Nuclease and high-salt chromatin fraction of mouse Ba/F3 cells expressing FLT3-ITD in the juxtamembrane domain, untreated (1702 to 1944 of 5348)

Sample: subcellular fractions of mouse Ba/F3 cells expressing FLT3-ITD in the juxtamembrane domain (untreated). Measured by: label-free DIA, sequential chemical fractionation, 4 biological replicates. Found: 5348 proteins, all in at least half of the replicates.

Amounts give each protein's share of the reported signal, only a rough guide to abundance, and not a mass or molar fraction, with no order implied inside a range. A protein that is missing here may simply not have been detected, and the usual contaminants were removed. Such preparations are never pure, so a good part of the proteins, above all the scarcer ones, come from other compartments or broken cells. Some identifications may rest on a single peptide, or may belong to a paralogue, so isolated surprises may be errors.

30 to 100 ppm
  A430005L14Rik
  Abcc4
  Abcd3
  Abhd12
  Abraxas1
  Acot7
  Acsf2
  Acsf3
  Adgrg1
  Aebp2
  Ago2
  Anp32a
  Ap2a2
  Ap2b1
  Arhgap11a
  Arid1b
  Atf1
  Atm
  Aurka
  Bbx
  C3
  Caap1
  Cbx8
  Ccdc71l
  Ccna2
  Cct3
  Cct6a
  Cd2bp2
  Cd47
  Cdc42
  Cdk5rap3
  Cdkal1
  Cep55
  Cfap20
  Cirbp
  Clpp
  Clptm1
  Cmtm7
  Cnih4
  Coil
  Copz1
  Coro1b
  Cox7a2
  Csnk2a2
  Cxxc1
  Cyb5r3
  Derl1
  Dnajb11
  Dnajb12
  Dnajc17
  Dnmt3b
  Eci2
  Edc3
  Eif3h
  Elf1
  Ell
  Elob
  Emsy
  Exosc3
  Faah
  Faf2
  Fam50a
  Fat1
  Flna
  Galnt2
  Gata1
  Gcdh
  Gigyf2
  Gle1
  Gls
  Gnl3l
  Golga2
  Gosr2
  Gpatch4
  Gtf2e2
  Gtf2h2
  Gtf3c2
  Hpf1
  Ide
  Ilkap
  Ing3
  Ino80
  Itprip
  Jak1
  Kdm3a
  Kdm4b
  Kdm5a
  Kif18b
  Kif23
  Kin
  L3mbtl3
  Lman1
  Lrmp
  Lsm14a
  Macrod1
  Mafk
  Mavs
  Med15
  Mepce
  Mettl7a1
  Mfn1
  Mia3
  Micu1
  Mis18bp1
  Mmab
  Mmgt1
  Mob4
  Mpc1
  Mrpl1
  Mrpl11
  Mrpl15
  Mrpl17
  Mrpl32
  Mrpl43
  Mrpl47
  Mrpl48
  Mrps16
  Mrps22
  Mrps26
  Mrps35
  Msl1
  Msmo1
  Msn
  Mtch1
  Mtpap
  Myo1c
  Nampt
  Ncaph
  Ncaph2
  Ncor2
  Ndufa11
  Ndufaf1
  Nedd8
  Nelfe
  Nle1
  Nmd3
  Nol12
  Nol7
  Nom1
  Nop9
  Nsun5
  Nt5c3a
  Oat
  Odr4
  Oxnad1
  Pam16
  Park7
  Parn
  Patz1
  Pcid2
  Pde3b
  Pdss1
  Pdss2
  Pdzd8
  Pigt
  Pol
  Pold1
  Pole3
  Pop4
  Ppp2ca
  Psma1
  Psmc3
  Psmd1
  Ptpn1
  Ptprc
  Rab5a
  Rad18
  Rap1a
  Rapgef6
  Rbpms
  Rdx
  Riox2
  Rnaseh2a
  Rnf20
  Rpp25l
  Rsu1
  Rybp
  Scaf8
  Scfd2
  Sco1
  Sdf2l1
  Sel1l
  Senp7
  Setd2
  Slc2a3
  Smg9
  Snap23
  Soat1
  Sod2
  Sp2
  Spen
  Spindoc
  Sptlc2
  Srcap
  Strip1
  Strn
  Strn3
  Sugp1
  Taf2
  Taf7
  Tal1
  Tcf20
  Tenm1
  Timm22
  Timm50
  Timm9
  Tm9sf4
  Tmed7
  Tmem160
  Tmem168
  Tmem237
  Toe1
  Trmt2a
  Tsfm
  Ttn
  Txnl1
  Ubac2
  Ube2j2
  Ube2n
  Ubp1
  Ubqln4
  Uimc1
  Uqcc1
  Usf2
  Usp10
  Usp3
  Usp36
  Utp11
  Utp15
  Utp23
  Uxs1
  Vat1
  Vkorc1
  Vps35
  Wdr46
  Wdr70
  Wdr75
  Wdr89
  Xpc
  Ythdf2
  Zc3hc1
  Zfp263
  Zmym4